Rattus norvegicus Nme6 (Nucleoside diphosphate kinase 6)

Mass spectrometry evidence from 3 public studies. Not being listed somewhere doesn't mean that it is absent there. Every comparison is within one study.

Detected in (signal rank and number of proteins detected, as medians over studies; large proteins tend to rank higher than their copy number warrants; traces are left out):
kidney tubules — rank 3000 of 5900 (1 study)
kidney — rank 3600 of 7600 (2 studies, 2300 to 4800)
glomerulus — rank 4300 of 6200 (1 study)

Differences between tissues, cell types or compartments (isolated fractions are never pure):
tubules vs glomeruli, after ex vivo perifusion, in Rattus norvegicus: 2.9× higher (n=3)